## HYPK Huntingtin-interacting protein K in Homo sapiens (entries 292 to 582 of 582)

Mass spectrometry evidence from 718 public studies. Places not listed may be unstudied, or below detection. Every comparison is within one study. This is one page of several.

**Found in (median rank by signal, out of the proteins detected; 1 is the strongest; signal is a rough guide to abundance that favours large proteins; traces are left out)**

- stratum corneum | no. 2100 of 3500 (1 study)
- SW1990 cells | no. 3000 of 7000 (1 study)
- A549 cells | no. 2800 of 6300 (20 studies, middle half 2300 to 3500)
- IGROV1 cells | no. 2600 of 5200 (1 study)
- myoblasts (Homo sapiens with Zika virus) | no. 2100 of 3300 (1 study)
- BE(2)-C cells | no. 2700 of 5400 (2 studies, 420 to 4900)
- fibroblasts | no. 2800 of 6200 (2 studies, 2300 to 3400)
- PeTa cells | no. 2200 of 3700 (1 study)
- blood platelets | no. 2300 of 4100 (1 study)
- U1 cells (Homo sapiens with Human immunodeficiency virus 1) | no. 2900 of 6400 (1 study)
- tonsil | no. 2600 of 5000 (1 study)
- A-498 cells | no. 2700 of 5300 (2 studies, 1500 to 3800)
- conventional CD4+ T cells | no. 2000 of 3000 (1 study)
- KGN cells | no. 2300 of 4100 (3 studies, 430 to 2800)
- activated CD4+ T cells | no. 2100 of 3400 (1 study)
- acute myeloid leukemia cells | no. 2400 of 4300 (1 study)
- jejunal mucosa | no. 2900 of 6400 (1 study)
- diffuse intrinsic pontine glioma cells | no. 2100 of 3300 (1 study)
- OCI-Ly1 cells | no. 3300 of 7900 (1 study)
- 2102Ep cells | no. 2100 of 3200 (1 study)
- skeletal muscle myotubes | no. 2100 of 3300 (1 study)
- A549-hACE2 cells (Homo sapiens with Severe acute respiratory syndrome coronavirus 2) | no. 3000 of 6700 (1 study)
- H1792 cells | no. 2000 of 2900 (1 study)
- trophectoderm stem cells | no. 2000 of 3000 (1 study)
- HFF-1 cells | no. 3100 of 7200 (2 studies, 3000 to 3200)
- THP-1 cells (Homo sapiens with Mycobacterium marinum) | no. 2000 of 3100 (1 study)
- SU.86.86 cells | no. 3300 of 7900 (1 study)
- peripheral blood mononuclear cells | no. 3000 of 6300 (3 studies, 1900 to 3200)
- skeletal muscle fibers | no. 2100 of 3200 (1 study)
- MOLT-16 cells | no. 2200 of 3400 (1 study)
- pancreatic duct-like organoids | no. 2700 of 5000 (2 studies, 2600 to 2700)
- UM-UC-3 cells | no. 2700 of 5200 (1 study)
- adipocytes | no. 2100 of 3000 (1 study)
- SK-OV-3 cells | no. 2400 of 3900 (2 studies, 1800 to 2900)
- coronary artery endothelial cells | no. 2400 of 3900 (2 studies, 1600 to 3100)
- A549-hACE2 cells | no. 3100 of 6700 (1 study)
- myoblasts | no. 2200 of 3400 (1 study)
- 293T cells | no. 2800 of 5400 (2 studies, 1800 to 3800)
- HaCaT cells (Homo sapiens with Human alphaherpesvirus 1) | no. 2900 of 5800 (1 study)
- OKF6/TERT1 cells | no. 2500 of 4100 (1 study)
- BT-549 cells | no. 2800 of 5400 (2 studies, 1700 to 4000)
- Ewing sarcoma xenograft tumors (Homo sapiens with Mus musculus) | no. 2900 of 5600 (1 study)
- SW1463 cells | no. 3600 of 8600 (1 study)
- H9 embryonic stem cells | no. 2600 of 4600 (1 study)
- iPSC-derived retinal pigment epithelium | no. 3400 of 7600 (1 study)
- Expi293F cells | no. 2300 of 3400 (1 study)
- cultured cancer cells | no. 3600 of 8300 (1 study)
- HaCaT cells | no. 3000 of 5800 (5 studies, 660 to 3000)
- induced regulatory T cells | no. 2300 of 3500 (1 study)
- ovarian tumor | no. 3300 of 7300 (3 studies, 2500 to 3600)
- HBEC3-KT cells | no. 2700 of 4600 (1 study)
- blood outgrowth endothelial cells | no. 3600 of 8300 (1 study)
- cerebral organoids | no. 3300 of 6800 (3 studies, 2400 to 4100)
- SK-N-BE(2) cells (Homo sapiens with Human alphaherpesvirus 3) | no. 2900 of 5600 (1 study)
- tumor pericytes | no. 3000 of 5600 (1 study)
- LS180 cells | no. 4100 of 11000 (1 study)
- SNU-C5 cells (Homo sapiens with Escherichia coli) | no. 3800 of 9100 (1 study)
- 143B cells | no. 2700 of 4500 (1 study)
- TEX cells | no. 3300 of 6800 (1 study)
- dermal microvascular endothelial cells | no. 3300 of 6700 (2 studies, 3100 to 3400)
- MFM223 and MDA-MB-231 cells | no. 3300 of 6900 (1 study)
- Caco-2 cells (Homo sapiens with Severe acute respiratory syndrome coronavirus 2) | no. 2800 of 4900 (3 studies, 2100 to 3400)
- mesenchymal stem cells | no. 3200 of 6300 (3 studies, 1900 to 3300)
- SNU-C5 cells | no. 3600 of 8000 (1 study)
- myocardium | no. 3100 of 6000 (1 study)
- TT cells | no. 3600 of 8100 (1 study)
- neural stem cells | no. 3700 of 8400 (2 studies, 3100 to 4300)
- JJN-3 cells | no. 3700 of 8400 (1 study)
- OVCAR-8 cells | no. 3200 of 6300 (2 studies, 2000 to 4400)
- MKL-1 cells (Homo sapiens with Merkel cell polyomavirus) | no. 2500 of 3900 (1 study)
- SK-N-BE(2) cells | no. 3000 of 5600 (1 study)
- glioblastoma cells | no. 3400 of 6800 (4 studies, 1500 to 3800)
- iPSC-derived podocytes | no. 2400 of 3400 (1 study)
- LGG275 astrocytoma cells | no. 3000 of 5300 (1 study)
- THP-1 cells (Homo sapiens with Semliki Forest virus) | no. 2900 of 4900 (1 study)
- CD34+ bone marrow cells | no. 2600 of 4100 (1 study)
- endothelial colony forming cells | no. 3700 of 8300 (1 study)
- liver endothelial cells | no. 3800 of 8400 (1 study)
- SKOV3-IP1 cells | no. 3300 of 6300 (1 study)
- urothelial tumor cells | no. 2500 of 3700 (1 study)
- naive T cells | no. 3100 of 5400 (1 study)
- coronary artery smooth muscle cells | no. 2600 of 3800 (1 study)
- skin | no. 2800 of 4300 (2 studies, 2400 to 3100)
- enteroids | no. 3300 of 6300 (1 study)
- HFFF-TERT fibroblasts | no. 3500 of 6900 (2 studies, 3100 to 3900)
- RH36 cells | no. 2700 of 4300 (1 study)
- iPSC-derived cardiac cells | no. 3500 of 6800 (1 study)
- SNU-423 cells | no. 3400 of 6600 (1 study)
- SW620 cells | no. 3600 of 7200 (2 studies, 3300 to 3900)
- mature monocyte-derived dendritic cells (Homo sapiens with human herpesvirus 2) | no. 2600 of 3800 (1 study)
- Panc 10.05 cells | no. 3100 of 5500 (1 study)
- mature monocyte-derived dendritic cells (Homo sapiens with human herpesvirus 1) | no. 2600 of 3800 (1 study)
- cancer-associated fibroblasts | no. 3500 of 6700 (2 studies, 2400 to 4600)
- U2OS cells | no. 3500 of 6700 (11 studies, middle half 2400 to 4000)
- dermal lymphatic endothelial cells | no. 2900 of 4600 (1 study)
- HFFF-TERT fibroblasts (Homo sapiens with Vaccinia virus) | no. 3600 of 6900 (2 studies, 3200 to 3900)
- THP-1 macrophages (Homo sapiens with Vaccinia virus) | no. 3700 of 7200 (1 study)
- EGI-1 cells | no. 3300 of 5800 (1 study)
- urothelial cells (Homo sapiens with BK polyomavirus) | no. 3800 of 7500 (1 study)
- induced neurons | no. 3800 of 7600 (3 studies, 3600 to 6700)
- HSMM-C3 cells | no. 2800 of 4100 (1 study)
- 293T cells (Homo sapiens with Severe acute respiratory syndrome coronavirus 2) | no. 3800 of 7600 (1 study)
- urothelial cells | no. 3800 of 7500 (1 study)
- Caco-2 cells | no. 3300 of 5700 (2 studies, 3000 to 3700)
- HFFF-TERT fibroblasts (Homo sapiens with Human betaherpesvirus 5) | no. 3900 of 7800 (1 study)
- fibroblasts (Homo sapiens with human cytomegalovirus) | no. 3600 of 6600 (1 study)
- articular chondrocytes | no. 3800 of 7200 (1 study)
- Hs 578T cells | no. 3300 of 5500 (1 study)
- testis | no. 3400 of 5700 (1 study)
- perirhinal cortex | no. 3100 of 4900 (1 study)
- MEG-01 cells | no. 3800 of 7300 (2 studies, 2800 to 4800)
- GAMG cells | no. 3800 of 7400 (1 study)
- kidney tubulointerstitium | no. 3700 of 6800 (1 study)
- endothelial cells | no. 2900 of 4300 (1 study)
- Hep3B2.1-7 cells | no. 3600 of 6600 (1 study)
- AML cells | no. 3500 of 6000 (1 study)
- cultured breast cell line | no. 3800 of 6900 (1 study)
- liver spheroids | no. 3500 of 5900 (1 study)
- memory T cells | no. 3400 of 5500 (1 study)
- LNCaP AI cells | no. 3800 of 6700 (1 study)
- NT2-D1 cells | no. 3300 of 5000 (1 study)
- esophagus | no. 3600 of 6000 (1 study)
- MDA-MB-468 cells | no. 3800 of 6700 (3 studies, 1900 to 4400)
- breast tumor | no. 3900 of 6700 (1 study)
- PSN1 cells | no. 4500 of 8900 (1 study)
- stem cell-derived cerebral organoids | no. 3500 of 5600 (1 study)
- kidney tubular epithelial cells | no. 4500 of 9200 (1 study)
- DAOY cells | no. 3600 of 5900 (2 studies, 3300 to 4000)
- embryoid bodies | no. 4000 of 7200 (1 study)
- MEL202 R625G-DEG cells | no. 4300 of 7900 (1 study)
- iPSC-derived midbrain progenitor cells | no. 3900 of 6700 (1 study)
- LS1034 cells | no. 4300 of 7900 (1 study)
- kidney cortex | no. 3800 of 6200 (1 study)
- OV231 cells | no. 4100 of 7200 (1 study)
- left atrium | no. 3500 of 5300 (1 study)
- cerebral cortex | no. 3600 of 5500 (2 studies, 3500 to 3800)
- right atrium | no. 3500 of 5200 (2 studies, 3400 to 3700)
- left ventricle | no. 3700 of 5600 (4 studies, 2500 to 4600)
- PNT1A cells | no. 3600 of 5300 (1 study)
- A673 cells | no. 3800 of 5900 (2 studies, 3300 to 4200)
- liver sinusoidal endothelial cells | no. 4100 of 6800 (1 study)
- substantia nigra | no. 3600 of 5200 (1 study)
- vertebra | no. 3700 of 5700 (1 study)
- low-grade serous ovarian carcinoma cell lines | no. 3700 of 5500 (1 study)
- CD8+ CAR-T cells | no. 4000 of 6400 (1 study)
- hippocampus | no. 3600 of 5300 (1 study)
- KYSE-270 cells | no. 4500 of 8300 (1 study)
- CA1 region of hippocampus | no. 3600 of 5300 (1 study)
- iPSC-derived neural cells | no. 4600 of 8300 (1 study)
- VCaP cells | no. 4300 of 7100 (1 study)
- Huh7 cells (Homo sapiens with SARS coronavirus) | no. 4100 of 6500 (1 study)
- renal proximal tubular epithelial cells | no. 4400 of 7500 (1 study)
- renal proximal tubular epithelial cells (Homo sapiens with BK polyomavirus) | no. 4400 of 7500 (1 study)
- pelvis | no. 3800 of 5400 (1 study)
- Huh7 cells (Homo sapiens with Severe acute respiratory syndrome coronavirus 2) | no. 4500 of 7600 (1 study)
- induced hepatocytes | no. 4000 of 5900 (1 study)
- Huh7 cells (Homo sapiens with MERS coronavirus) | no. 4400 of 6900 (1 study)
- colorectal adenoma | no. 4200 of 6300 (2 studies, 3400 to 5000)
- IMR-90 cells | no. 4600 of 7500 (1 study)
- ARPE-19 cells | no. 4900 of 8300 (1 study)
- lentoid bodies | no. 5000 of 8700 (1 study)
- breast | no. 4600 of 7300 (1 study)
- BT-20 cells | no. 4900 of 8100 (1 study)
- OECM-1 cells | no. 4500 of 6700 (1 study)
- CD34+ hematopoietic stem/progenitor cells | no. 4600 of 7000 (1 study)
- liver metastasis | no. 4700 of 7000 (1 study)
- iPSC-derived microglia | no. 4500 of 6500 (1 study)
- AsPC-1 cells | no. 4600 of 6700 (1 study)
- NCI-H660 cells | no. 5500 of 9500 (1 study)
- pancreatic neuroendocrine neoplasm | no. 4700 of 7000 (1 study)
- NCI-H929 cells | no. 5300 of 8500 (1 study)
- iPSC-derived dopaminergic neurons | no. 5600 of 8800 (1 study)

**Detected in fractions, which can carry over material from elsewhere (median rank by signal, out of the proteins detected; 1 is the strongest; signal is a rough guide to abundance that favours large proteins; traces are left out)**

- HEK293 cells, cytosol | no. 700 of 3500 (1 study)
- apoptotic bodies, extracellular vesicles | no. 650 of 2200 (1 study)
- SW480 cells, culture medium | no. 1000 of 5100 (1 study)
- pancreatic ductal adenocarcinoma cells, secretome | no. 860 of 3100 (1 study)
- NGP cells, plasma membrane | no. 1400 of 5500 (1 study)

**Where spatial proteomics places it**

- nucleus/chromatin | U2OS cells
- cytosol | SGBS adipocytes

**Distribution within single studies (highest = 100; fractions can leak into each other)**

- haematopoietic and lymphoid cancer cell lines 100, autonomic ganglia cancer cell lines 82, kidney cancer cell lines 65, skin cancer cell lines 63, down to biliary tract cancer cell lines 19
- RKO cells 100, induced pluripotent stem cells 44, HT-29 cells 28
- U-937 cells 100, Mono-Mac-6 cells 92, SET-2 cells 85, RS4;11 cells 80, down to ML-2 cells 34
- Jurkat cells 100, HPB-ALL cells 98, KARPAS-45 cells 97, MHH-CALL-2 cells 96, down to MN-60 cells 24
- COR-L24 cells 100, SU.86.86 cells 44, TT cells 35, KYSE-270 cells 20
- HLE cells 100, PH5CH hepatocytes 77, SNU-182 cells 49, HuH-1 cells 43, down to HuH-6 cells 8
- K562 cells 100, SK-MEL-147 cells 66, BLM cells 57, A431 cells 46, down to LPS141 cells 40
- HPAC cells 100, MIA PaCa-2 cells 96, SW1990 cells 81, Panc 10.05 cells 62, down to AsPC-1 cells 27
- HLE cells 100, PH5CH cells 76, SNU-182 cells 49, PH5CH-LTm cells 48, down to Huh-6 cells 8
- PANC-1 and stellate cell co-culture 100, PANC-1 cells 85
- NIH:OVCAR-3 cells 100, A2780 cells 87, ES-2 cells 84, JHOC-5 cells 67, down to SK-OV-3 cells 35
- bone marrow reticulocytes 100, reticulocytes 27
- fractions of HEK293T cells: whole 100, microsomes 60, SEC61b-positive ER membrane vesicles 18

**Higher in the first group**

- vemurafenib (24 h) vs untreated, in human A375 melanoma cells: 1.7x (n=3)
- EBV infection (2 days) vs uninfected, in primary B cells isolated from human peripheral blood and cultured: 1.5x (n=3)
- EBV infection (4 days) vs uninfected, in primary B cells isolated from human peripheral blood and cultured: 1.6x (n=3)
- bone marrow (immature) reticulocytes vs circulating reticulocytes, in human bone marrow reticulocytes vs human circulating reticulocytes isolated from peripheral blood: 3.4x (n=4)
- triple-negative breast tumor vs matched adjacent non-tumor tissue, in surgically resected breast tissue from patients with triple-negative breast cancer: 1.5x (n=9)
- SARS-CoV-2 infection (24 h) vs mock, in human Calu-3 cells: 1.4x (n=3)
- colorectal cancer tumor vs adjacent normal tissue, in colon tissue from colorectal cancer patients: 1.6x (n=45)
- CC-885 (1 µM, 24 h) vs DMSO, in human HEK293 cells: 1.4x (n=3)
- 15 µM BI8626 (24 h) vs DMSO vehicle, in human HEK293T cells: 1.6x (n=4)
- Inflachromene (5 days) vs untreated, in proliferative early-passage human IMR90 lung fibroblasts: 1.7x (n=3)
- day 1 vs day 0 of neuronal differentiation, in H9 human embryonic stem cells differentiating into induced neurons by NGN2 induction: 1.5x (n=2)
- lung tumor vs normal tumor-adjacent tissue, in lung tissue of non-small cell lung cancer patients: 1.8x (n=25)
- cisplatin-resistant vs cisplatin-sensitive, in human MDA-MB-231 triple-negative breast cancer cells: 1.6x (n=3)
- Plasmax vs DMEM culture medium, in human MDA-MB-231BR breast cancer cells: quantified only in Plasmax (n=3)
- formalin-fixed paraffin-embedded vs fresh frozen preservation, in WHO grade I meningioma tumour tissue from patients: 1.9x (n=8)
- IGF1 supplementation vs none, day 5 of differentiation, in primary human myotubes differentiated in culture from skeletal muscle myoblasts in serum-free medium: 2.1x (n=4)
- pancreatoblastoma vs normal, in formalin-fixed paraffin-embedded pancreas tissue from people: 2.1x (n=9)
- 12 h after enzymatic dissociation vs undissociated monolayer, in human induced pluripotent stem cell-derived retinal pigment epithelium monolayers: 1.4x (n=3)
- 48 h after enzymatic dissociation vs undissociated monolayer, in human induced pluripotent stem cell-derived retinal pigment epithelium monolayers: 1.7x (n=3)
- 10 µM TCBPA vs DMSO (8 days), in in vitro differentiated human SGBS adipocytes: 1.9x (n=4)

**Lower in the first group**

- 6 Gy irradiation (48 h) vs untreated, in PBRM1 knockout cells, in human 1BR3-hTERT immortalized fibroblasts: 1.4x (n=2)
- PeS-9 (4 µM, 4 h) vs DMSO vehicle, in human 22Rv1 prostate cancer cells: 1.5x (n=3)
- STM METTL3 inhibitor vs DMSO, in cultured human cells: 1.5x (n=4)
- 14 days of differentiation (PBS) vs undifferentiated, in human neural stem cells differentiated in culture for 14 days vs human neural stem cells in culture: 1.5x (n=3)
- embryoid bodies vs iPSCs, in embryoid bodies differentiated from human hi12 iPSCs vs human hi12 induced pluripotent stem cells: 1.3x (n=3)
- embryoid body differentiation vs undifferentiated stem cells, in embryoid bodies differentiated from human H9 embryonic stem cells vs human H9 embryonic stem cells: 1.4x (n=3)
- embryoid body differentiation vs undifferentiated stem cells, in embryoid bodies differentiated from human HS980 embryonic stem cells vs human HS980 embryonic stem cells: 1.3x (n=3)
- gefitinib-resistant HCC827/GR vs parental HCC827, in human HCC827 lung adenocarcinoma cells: 1.6x (n=3)
- MRPS27 knockout vs wild type, in human HEK293 cells: quantified only in wild-type (n=4)
- ATP5MG-tFT vs ILE-Deg-tFT expression, in human HEK293 Flp-In T-REx cells: 1.5x (n=4)
- chronic heat stress 39 °C for 4 days vs 37 °C, wild type, in human HEK293T cells: 1.5x (n=3)
- chronic heat stress 39 °C for 4 days vs 37 °C, Hsp90α knockout, in human HEK293T cells: 1.6x (n=3)
- MG132 vs DMSO in cysteine-free medium, in human HEK293T cells: 1.7x (n=4)
- HCMV infection (72 h) vs mock, in wild-type cells, in human HFF-1 foreskin fibroblasts: 1.6x (n=4)
- MG132 (from 2 h after infection) vs no MG132, in vaccinia virus infection at 12 h, in human HFFF-TERT fibroblasts: 1.3x (n=3)
- narciclasine (24 h) vs DMSO, in human HMC3 microglial cells: 1.7x (n=3)
- Torin2 (24 h) vs DMSO, in human HMC3 microglial cells: 2.4x (n=3)
- miR-940 overexpression vs control pre-miR transfection, in human HT-1080 fibrosarcoma cells: 1.8x (n=4)
- induced hepatocytes vs iPSCs, both control, in induced hepatocytes differentiated from human iPSCs in culture vs human induced pluripotent stem cells: 4.8x (n=5)
- Ngn2-induced neurons (18 days) vs hiPSCs, in human hiPSC-derived Ngn2-induced neurons vs human hiPSCs: 18x (n=2)
- FAM134A/B/C triple knockout vs wild type, in day-12 induced neurons derived from human H9 embryonic stem cells: 1.5x (n=3)
- FAM134A/B/C and TEX264 quadruple knockout vs wild type, in day-12 induced neurons derived from human H9 embryonic stem cells: 1.4x (n=3)
- FAM134A/B/C, TEX264 and CCPG1 quintuple knockout vs wild type, in day-12 induced neurons derived from human H9 embryonic stem cells: 1.5x (n=3)
- ATG12 knockout vs wild type, in day-12 induced neurons derived from human H9 embryonic stem cells: 1.8x (n=3)
- Torin vs untreated, in quintuple ER-phagy receptor knockout, in day-12 induced neurons derived from human H9 embryonic stem cells: 1.3x (n=3)
- day 7 of neuronal induction vs undifferentiated iPSCs, in human iPSC-derived cells carrying doxycycline-inducible NGN2, cultured feeder-free: 2.5x (n=3)
- day 14 of neuronal induction vs undifferentiated iPSCs, in human iPSC-derived cells carrying doxycycline-inducible NGN2, cultured feeder-free: 3.3x (n=3)
- day 60 vs day 5 of maturation, cTnC D65A mutant, in human iPSC-derived cardiomyocytes: 2.7x (n=3)
- day 17 of differentiation vs day 0, in human induced pluripotent stem cells differentiated into keratinocytes in culture: 2.1x (n=5)
- day 3 of neuronal differentiation vs undifferentiated iPSCs, in human KOLF2.1J iPSCs differentiated into neurons in culture: 1.8x (n=5)
- day 7 of neuronal differentiation vs undifferentiated iPSCs, in human KOLF2.1J iPSCs differentiated into neurons in culture: 5.5x (n=5)
- day 10 of neuronal differentiation vs undifferentiated iPSCs, in human KOLF2.1J iPSCs differentiated into neurons in culture: 7.2x (n=5)
- day 14 of neuronal differentiation vs undifferentiated iPSCs, in human KOLF2.1J iPSCs differentiated into neurons in culture: 7.3x (n=5)
- day 5 vs day 0 of doxycycline-induced NGN3 differentiation, in human NGN3-inducible iPSC-derived neurons (NGN3m line) differentiated in culture: quantified only in Day 0 (n=3)
- day 5 vs day 3 of doxycycline-induced NGN3 differentiation, in human NGN3-inducible iPSC-derived neurons (NGN3m line) differentiated in culture: quantified only in Day 3 (n=3)
- day 4 of differentiation vs day 0 iPSCs, in human Ff-I01 iPSCs differentiated into hepatocyte-like cells in 2D culture: 1.8x (n=2)
- day 7 of differentiation vs day 0 iPSCs, in human Ff-I01 iPSCs differentiated into hepatocyte-like cells in 2D culture: 3.8x (n=3)
- day 9 of differentiation vs day 0 iPSCs, in human Ff-I01 iPSCs differentiated into hepatocyte-like cells in 2D culture: 2.9x (n=3)
- day 11 of differentiation vs day 0 iPSCs, in human Ff-I01 iPSCs differentiated into hepatocyte-like cells in 2D culture: 3.2x (n=3); this study has 3 more such comparisons
- apical-out suspension culture vs Matrigel culture, both in differentiation medium for 6 days, in human jejunal enteroids derived from adult stem cells: 3.5x (n=4)
- LIN28A overexpression vs empty vector, in human K562 cells stably transduced with a lentiviral vector: 1.5x (n=3)
- compound T (48 h) vs DMSO, in human LNCaP cells: 1.6x (n=3)
- day 15 of differentiation vs day 0, wild type, in human LUHMES cells differentiated towards neurons in culture: 2.3x (n=3)
- palbociclib (7 days) vs DMSO, in serum-containing medium, in human MDA-MB-231 breast cancer cells: 1.7x (n=2)
- palbociclib (7 days) vs DMSO, serum-free medium for the last 24 h, in human MDA-MB-231 breast cancer cells: 1.4x (n=3)
- ALKAL2 with lorlatinib vs ALKAL2 alone, 24 h, in human NB1 neuroblastoma cells: 1.3x (n=2)
- DOT1L inhibitor plus EZH2 inhibitor vs DMSO, in human OCI-Ly18 diffuse large B cell lymphoma cells: 1.6x (n=4)
- 5 uM brequinar (24 h) vs DMSO, in human PaTu-8902 pancreatic cancer cells: 1.6x (n=3)
- day 3 vs day 0 of neuronal induction, 2D culture, in human ReNcell neural stem cells differentiated into neurons: 1.7x (n=2)
- day 8 vs day 0 of neuronal induction, 2D culture, in human ReNcell neural stem cells differentiated into neurons: 1.8x (n=2)
- day 18 vs day 0 of neuronal induction, 2D culture, in human ReNcell neural stem cells differentiated into neurons: 1.9x (n=2)
- day 8 vs day 0 of neuronal induction, 3D culture, in human ReNcell neural stem cells differentiated into neurons: 1.5x (n=2)
- day 18 vs day 0 of neuronal induction, 3D culture, in human ReNcell neural stem cells differentiated into neurons: 1.9x (n=2)
- CTCF degradation by IAA (48 h) vs untreated, in human SEM B-cell acute lymphoblastic leukemia cells carrying an auxin-inducible degron on CTCF: 1.3x (n=3)
- 10 µM TBBPA vs DMSO (4 days), in in vitro differentiated human SGBS adipocytes: quantified only in DMSO 4 days (n=4)
- 10 µM TCBPA vs DMSO (4 days), in in vitro differentiated human SGBS adipocytes: quantified only in DMSO 4 days (n=4)
- differentiated vs undifferentiated, wild type, in human SH-SY5Y neuroblastoma cells: 1.5x (n=3)
- retinoic acid in 10% FBS for 6 days vs undifferentiated, in human SH-SY5Y neuroblastoma cells: 1.5x (n=3)
- DOT1L inhibitor plus EZH2 inhibitor vs DMSO, in human SU-DHL-6 diffuse large B cell lymphoma cells: 2.5x (n=4)
- FB23-2 (8 µM, 24 h) vs DMSO, in patient-derived SU-DIPGXIII diffuse midline glioma cells: 2x (n=3)
- Semliki Forest virus infection vs mock, in human THP-1 cells: 1.5x (n=4)
- PMA-differentiated M0 macrophages vs undifferentiated THP-1 monocytes, in PMA-differentiated human THP-1 macrophages vs human THP-1 cells: 1.7x (n=3)
- TA shRNA knockdown vs no knockdown, both with doxycycline for 9 days, in human WaGa Merkel cell carcinoma cells: 1.8x (n=3)

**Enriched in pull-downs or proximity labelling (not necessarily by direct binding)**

- hydroxylamine-treated (S-palmitoylated protein enrichment) vs no hydroxylamine control, in acyl-biotin exchange streptavidin pull-downs from human HEK293 cells: quantified only in hydroxylamine (n=4)

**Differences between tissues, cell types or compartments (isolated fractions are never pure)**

- nucleus vs cytosol, resting cells, in Homo sapiens CD4+ T cells: 3.9x lower (n=3)
- membrane/organelle fraction vs cytosol, resting cells, in Homo sapiens CD4+ T cells: 3.2x lower (n=3)
- nucleus vs cytoplasm in mock-infected cells, in Homo sapiens cultured cells: 3.9x lower (n=4)
- microsomes vs cell lysate, in human HEK293T cells expressing cleavable epitope-tagged SEC61b: 1.7x lower (n=3)
- HepG2 cells vs PH5CH hepatocytes, in Homo sapiens: 4.5x lower (n=3)
- 100,000 g pellet vs 10,000 g pellet, in extracellular vesicles from conditioned medium of human Jurkat cells: 1.7x lower (n=3)
- hSYN1::dTomato+ neurons vs SOX2::EGFP+ progenitors at day 40, in Homo sapiens: 1.7x lower (n=3)
- RKO cells vs iPSCs, in Homo sapiens: 2.3x higher (n=3)

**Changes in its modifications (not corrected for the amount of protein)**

- S30 phosphorylation (Q9NX55): MRTX1257 (24 h) vs DMSO, in human NCI-H358 lung cancer cells: 1.5x lower (n=4)
- S30 phosphorylation (Q9NX55): activation for 6 h vs unstimulated, in human Jurkat T cells: 1.6x higher (n=3)
- S30 phosphorylation (Q9NX55): USP7 inhibitor (4 h) vs untreated, in human retinal pigment epithelial cells: 1.4x lower (n=2)
- S30 phosphorylation (Q9NX55): 1 day vs 0 min of differentiation, in human pluripotent stem cells differentiating into cerebral organoids: 1.3x lower (n=4)
- S30 phosphorylation (Q9NX55): 4 days vs 0 min of differentiation, in human pluripotent stem cells differentiating into cerebral organoids: 1.6x lower (n=4)
- S30 phosphorylation (Q9NX55): 8 days vs 0 min of differentiation, in human pluripotent stem cells differentiating into cerebral organoids: 1.5x lower (n=4)
- Y41 phosphorylation (Q9NX55): 30 min anti-IgM stimulation vs unstimulated, both with DMSO solvent, in human BL-2 Burkitt lymphoma cells: 10x higher (n=2)